Title: Haloferax volcanii pus10 – tRNA pseudouridine synthase Pus10 [HVO_1979]

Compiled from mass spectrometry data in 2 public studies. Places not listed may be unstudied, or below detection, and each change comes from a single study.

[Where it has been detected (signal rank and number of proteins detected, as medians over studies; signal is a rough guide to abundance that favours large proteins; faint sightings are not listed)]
* cultured cells — rank 280 of 2200 (1 study)

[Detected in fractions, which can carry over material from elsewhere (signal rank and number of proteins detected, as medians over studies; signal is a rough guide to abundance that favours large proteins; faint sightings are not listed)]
* cultured cells, soluble fraction — rank 400 of 2200 (1 study)
* cultured cells, membranes — rank 510 of 2200 (1 study)